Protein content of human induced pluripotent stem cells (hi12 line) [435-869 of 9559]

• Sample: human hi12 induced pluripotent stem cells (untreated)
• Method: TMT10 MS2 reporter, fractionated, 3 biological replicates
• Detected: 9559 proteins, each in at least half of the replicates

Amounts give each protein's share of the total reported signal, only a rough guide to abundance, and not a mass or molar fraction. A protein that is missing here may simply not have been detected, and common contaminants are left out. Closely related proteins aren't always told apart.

435. DNAJC7: 410 ppm
436. HNRNPF: 410 ppm
437. PCNA: 410 ppm
438. CALD1: 410 ppm
439. AGL: 410 ppm
440. PARK7: 410 ppm
441. PRMT1: 410 ppm
442. NAP1L1: 410 ppm
443. EIF5A/EIF5AL1: 410 ppm
444. POLR2B: 410 ppm
445. EIF2AK4: 410 ppm
446. KLC1: 400 ppm
447. RBM28: 400 ppm
448. NOP56: 400 ppm
449. KIF1A: 400 ppm
450. RPL8: 400 ppm
451. STMN1: 400 ppm
452. YWHAG: 400 ppm
453. DLGAP5: 400 ppm
454. ITGA6: 400 ppm
455. ALDH7A1: 400 ppm
456. EIF3E: 400 ppm
457. RSF1: 400 ppm
458. PEBP1: 400 ppm
459. ADNP: 400 ppm
460. ALDH2: 400 ppm
461. NPEPPS: 400 ppm
462. NLN: 400 ppm
463. ZMYND8: 400 ppm
464. TNPO1: 400 ppm
465. VCAN: 400 ppm
466. PRPF6: 400 ppm
467. CHD8: 390 ppm
468. OGA: 390 ppm
469. PHF3: 390 ppm
470. PHB2: 390 ppm
471. HDAC2: 390 ppm
472. MYO1B: 390 ppm
473. CDC37: 390 ppm
474. CNN2: 390 ppm
475. KARS1: 390 ppm
476. PSMC5: 390 ppm
477. XPO5: 390 ppm
478. CACYBP: 390 ppm
479. CNN3: 390 ppm
480. NSUN2: 390 ppm
481. ATRX: 390 ppm
482. ALDH9A1: 390 ppm
483. ANXA5: 390 ppm
484. TOMM70: 390 ppm
485. HNRNPAB: 390 ppm
486. PPP2R1A: 390 ppm
487. SRSF3: 390 ppm
488. DDX23: 390 ppm
489. TMPO: 390 ppm
490. ILF2: 390 ppm
491. CECR2: 380 ppm
492. PHIP: 380 ppm
493. EXOSC10: 380 ppm
494. RRP12: 380 ppm
495. YLPM1: 380 ppm
496. SLTM: 380 ppm
497. NIPBL: 380 ppm
498. TLN2: 380 ppm
499. FLII: 380 ppm
500. AIFM1: 380 ppm
501. USP14: 380 ppm
502. SEC23IP: 380 ppm
503. RPA1: 380 ppm
504. OLA1: 380 ppm
505. UBE2O: 380 ppm
506. CARS1: 380 ppm
507. NCKAP1: 380 ppm
508. RPS16: 380 ppm
509. PFKM: 380 ppm
510. NCAPD2: 380 ppm
511. SLC3A2: 380 ppm
512. HMGB2: 380 ppm
513. POR: 380 ppm
514. KRT19: 380 ppm
515. CLUH: 380 ppm
516. ABCE1: 380 ppm
517. RPL24: 380 ppm
518. LTA4H: 380 ppm
519. PSMD11: 380 ppm
520. CAPZB: 370 ppm
521. RFC1: 370 ppm
522. SRP54: 370 ppm
523. CUL3: 370 ppm
524. RPL34: 370 ppm
525. MYBBP1A: 370 ppm
526. HTATSF1: 370 ppm
527. RSL1D1: 370 ppm
528. PRKCSH: 370 ppm
529. DEK: 370 ppm
530. GTPBP4: 370 ppm
531. KNTC1: 370 ppm
532. CKB: 370 ppm
533. ZFR: 370 ppm
534. LRRC47: 370 ppm
535. CAPN1: 370 ppm
536. EIF4G3: 370 ppm
537. FABP5: 370 ppm
538. PNPT1: 370 ppm
539. DDX19A: 370 ppm
540. EML4: 360 ppm
541. NUP214: 360 ppm
542. SET/SETSIP: 360 ppm
543. DHX29: 360 ppm
544. STAT1: 360 ppm
545. ENAH: 360 ppm
546. PRRC2A: 360 ppm
547. HIP1: 360 ppm
548. NOMO2: 360 ppm
549. NDC80: 360 ppm
550. TFRC: 360 ppm
551. CTPS1: 360 ppm
552. KDM1A: 360 ppm
553. G3BP1: 360 ppm
554. TRIM71: 360 ppm
555. NDUFS1: 360 ppm
556. RPS5: 360 ppm
557. SNX2: 360 ppm
558. EIF5: 360 ppm
559. HERC2: 360 ppm
560. MAGED2: 360 ppm
561. RPL32: 360 ppm
562. EIF3L: 360 ppm
563. MYO6: 360 ppm
564. RPL10A: 360 ppm
565. LDHA: 360 ppm
566. ARPC1A: 350 ppm
567. MTA1: 350 ppm
568. PDIA6: 350 ppm
569. SH3PXD2B: 350 ppm
570. USP5: 350 ppm
571. ANLN: 350 ppm
572. PLCG1: 350 ppm
573. PRPF40A: 350 ppm
574. BMS1: 350 ppm
575. GCC2: 350 ppm
576. HNRNPUL1: 350 ppm
577. PUS7: 350 ppm
578. UBA6: 350 ppm
579. ANK3: 350 ppm
580. KDM3B: 350 ppm
581. MGA: 350 ppm
582. SUGT1: 350 ppm
583. HSPE1-MOB4: 350 ppm
584. AP2A1: 350 ppm
585. KIF4A: 350 ppm
586. KIF20B: 350 ppm
587. EIF2S2: 350 ppm
588. BTF3: 350 ppm
589. PABPC4: 350 ppm
590. CKAP4: 350 ppm
591. EIF2S1: 350 ppm
592. BZW1: 350 ppm
593. POLR1A: 340 ppm
594. LAMA1: 340 ppm
595. CHD1: 340 ppm
596. RAI14: 340 ppm
597. ACO2: 340 ppm
598. CEBPZ: 340 ppm
599. RBM14: 340 ppm
600. RPAP3: 340 ppm
601. GSPT2: 340 ppm
602. CLASP1: 340 ppm
603. LIN28A: 340 ppm
604. RPS12: 340 ppm
605. RPL10: 340 ppm
606. RPS7: 340 ppm
607. EIF4A3: 340 ppm
608. CCDC88A: 340 ppm
609. ANKRD17: 340 ppm
610. ZMYM4: 340 ppm
611. ATXN2L: 340 ppm
612. SEPTIN7: 330 ppm
613. RAB1A: 330 ppm
614. DNMT3A: 330 ppm
615. MYO18A: 330 ppm
616. CNDP2: 330 ppm
617. GIGYF2: 330 ppm
618. NOP2: 330 ppm
619. RBM39: 330 ppm
620. RPL17: 330 ppm
621. CLASP2: 330 ppm
622. RAN: 330 ppm
623. SORL1: 330 ppm
624. PYGL: 330 ppm
625. MRPS27: 330 ppm
626. U2SURP: 330 ppm
627. APEH: 330 ppm
628. SRSF1: 330 ppm
629. DDX27: 330 ppm
630. WAPL: 330 ppm
631. SARS1: 330 ppm
632. EIF3D: 330 ppm
633. DPP3: 330 ppm
634. RPL13: 330 ppm
635. PSMC4: 330 ppm
636. PPP5C: 330 ppm
637. RPS9: 330 ppm
638. RPS6: 330 ppm
639. FDFT1: 330 ppm
640. ARID2: 330 ppm
641. PPID: 330 ppm
642. ARID1A: 330 ppm
643. DHX36: 330 ppm
644. RPS8: 330 ppm
645. ZNF532: 330 ppm
646. DCTN1: 320 ppm
647. RTN4: 320 ppm
648. SART1: 320 ppm
649. RBM25: 320 ppm
650. PAPSS1: 320 ppm
651. THOC2: 320 ppm
652. CHAMP1: 320 ppm
653. DDX42: 320 ppm
654. RPL13A: 320 ppm
655. RBBP6: 320 ppm
656. FKBP5: 320 ppm
657. ADSL: 320 ppm
658. CTNND1: 320 ppm
659. SLC25A13: 320 ppm
660. CUL4B: 320 ppm
661. TP53BP1: 320 ppm
662. IK: 320 ppm
663. RPL23: 320 ppm
664. JUP: 320 ppm
665. PAFAH1B1: 320 ppm
666. DDX24: 320 ppm
667. HNRNPUL2: 320 ppm
668. COPB1: 320 ppm
669. CROCC: 320 ppm
670. STRAP: 320 ppm
671. CLIC4: 320 ppm
672. PREP: 320 ppm
673. MYO1E: 320 ppm
674. RPL9: 320 ppm
675. ADSS2: 320 ppm
676. LIMA1: 320 ppm
677. RPS24: 320 ppm
678. ASL: 320 ppm
679. MOV10: 320 ppm
680. UNC45A: 320 ppm
681. CTTN: 320 ppm
682. PTK7: 320 ppm
683. PPAT: 310 ppm
684. TPX2: 310 ppm
685. PSMD12: 310 ppm
686. LONP1: 310 ppm
687. SKIC3: 310 ppm
688. C1QBP: 310 ppm
689. POLA1: 310 ppm
690. FARSB: 310 ppm
691. CIP2A: 310 ppm
692. RECQL: 310 ppm
693. ITSN1: 310 ppm
694. RRP1B: 310 ppm
695. NUP133: 310 ppm
696. BCLAF1: 310 ppm
697. RANGAP1: 310 ppm
698. OXSR1: 310 ppm
699. AHSA1: 310 ppm
700. PPL: 310 ppm
701. PSMD13: 310 ppm
702. NUP155: 310 ppm
703. OPA1: 310 ppm
704. USP10: 310 ppm
705. HLTF: 310 ppm
706. SEC31A: 310 ppm
707. AP3B1: 310 ppm
708. PYGB: 310 ppm
709. RPL15: 310 ppm
710. TRA2B: 310 ppm
711. EP300: 310 ppm
712. DIS3: 310 ppm
713. TACC3: 310 ppm
714. CORO1C: 310 ppm
715. ELP1: 310 ppm
716. ACSL3: 310 ppm
717. STAU1: 310 ppm
718. PTGES3: 310 ppm
719. TXNDC5: 310 ppm
720. PAK2: 310 ppm
721. SACS: 310 ppm
722. ZC3HAV1: 300 ppm
723. ROCK2: 300 ppm
724. PDLIM1: 300 ppm
725. TRIM33: 300 ppm
726. XPO7: 300 ppm
727. DNTTIP2: 300 ppm
728. COPG2: 300 ppm
729. DSG2: 300 ppm
730. NUP50: 300 ppm
731. AFG2A: 300 ppm
732. FXR1: 300 ppm
733. COPG1: 300 ppm
734. HSPA2: 300 ppm
735. NARS1: 300 ppm
736. RPL37A: 300 ppm
737. ACO1: 300 ppm
738. LMNA: 300 ppm
739. RNF20: 300 ppm
740. SCRIB: 300 ppm
741. PTPN23: 300 ppm
742. PLCB3: 300 ppm
743. PARD3: 300 ppm
744. HSP90AB2P: 300 ppm
745. DNM2: 300 ppm
746. HNRNPH3: 300 ppm
747. MAT2A: 300 ppm
748. GLRX3: 300 ppm
749. RPS23: 300 ppm
750. JARID2: 290 ppm
751. SERPINB9: 290 ppm
752. LETM1: 290 ppm
753. SNRPD2: 290 ppm
754. RAB3GAP1: 290 ppm
755. IARS2: 290 ppm
756. PSMA6: 290 ppm
757. CTSC: 290 ppm
758. APEX1: 290 ppm
759. WDR44: 290 ppm
760. EDC4: 290 ppm
761. ITGB1: 290 ppm
762. PPA1: 290 ppm
763. CRABP1: 290 ppm
764. BLMH: 290 ppm
765. PSMA3: 290 ppm
766. WDR36: 290 ppm
767. VBP1: 290 ppm
768. NAMPT: 290 ppm
769. PLAA: 290 ppm
770. WARS1: 290 ppm
771. SPATS2L: 290 ppm
772. PRPF19: 290 ppm
773. CBS: 290 ppm
774. SRP68: 290 ppm
775. CPSF1: 290 ppm
776. DDX10: 290 ppm
777. MTHFD1L: 290 ppm
778. PSMD6: 290 ppm
779. SIN3A: 290 ppm
780. MYO9B: 290 ppm
781. EIF4H: 290 ppm
782. THUMPD1: 290 ppm
783. BCAP31: 290 ppm
784. GLOD4: 290 ppm
785. AKR1B1: 290 ppm
786. ERC1: 290 ppm
787. CDC42BPB: 290 ppm
788. SH3GL1: 290 ppm
789. CYFIP1: 290 ppm
790. EHMT2: 290 ppm
791. SLK: 290 ppm
792. ELAVL1: 290 ppm
793. MDC1: 290 ppm
794. PTPN13: 290 ppm
795. TUBB: 290 ppm
796. METAP2: 290 ppm
797. PLEKHA5: 290 ppm
798. RPS10: 280 ppm
799. UTP6: 280 ppm
800. CDK11B: 280 ppm
801. PCK2: 280 ppm
802. EEF1B2: 280 ppm
803. ELP2: 280 ppm
804. CHD7: 280 ppm
805. PSMA1: 280 ppm
806. TRMT10C: 280 ppm
807. CTR9: 280 ppm
808. SPAG9: 280 ppm
809. RBM26: 280 ppm
810. IPO9: 280 ppm
811. SUB1: 280 ppm
812. EPS15L1: 280 ppm
813. CLPX: 280 ppm
814. RAB3GAP2: 280 ppm
815. ZC3H18: 280 ppm
816. ACAT1: 280 ppm
817. AP3D1: 280 ppm
818. API5: 280 ppm
819. IPO7: 280 ppm
820. ZC3H15: 280 ppm
821. MTA2: 280 ppm
822. UTP14A: 280 ppm
823. DMXL1: 280 ppm
824. FANCI: 280 ppm
825. YTHDC2: 280 ppm
826. PUM1: 280 ppm
827. OGT: 280 ppm
828. CALU: 280 ppm
829. SLC25A3: 280 ppm
830. ATP6V1A: 280 ppm
831. SDHA: 280 ppm
832. SALL4: 280 ppm
833. DDX6: 280 ppm
834. GOT1: 280 ppm
835. DNAJA2: 280 ppm
836. POLDIP3: 270 ppm
837. ETF1: 270 ppm
838. KIF23: 270 ppm
839. CTNNB1: 270 ppm
840. EIF3G: 270 ppm
841. RTF1: 270 ppm
842. FARSA: 270 ppm
843. ITPR3: 270 ppm
844. NOL6: 270 ppm
845. CTSD: 270 ppm
846. PSMA7: 270 ppm
847. RABEP1: 270 ppm
848. FANCD2: 270 ppm
849. UGDH: 270 ppm
850. UBE2I: 270 ppm
851. ELAC2: 270 ppm
852. KIF15: 270 ppm
853. NCAPG: 270 ppm
854. DIDO1: 270 ppm
855. KIF2C: 270 ppm
856. MARCKS: 270 ppm
857. RPL30: 270 ppm
858. PRMT5: 270 ppm
859. GNL3: 270 ppm
860. RPS15A: 270 ppm
861. EIF3I: 270 ppm
862. NUP210: 270 ppm
863. NRDC: 270 ppm
864. POLE: 270 ppm
865. TRIP11: 270 ppm
866. DAZAP1: 270 ppm
867. CCDC47: 270 ppm
868. NSD1: 270 ppm
869. TXNRD1: 270 ppm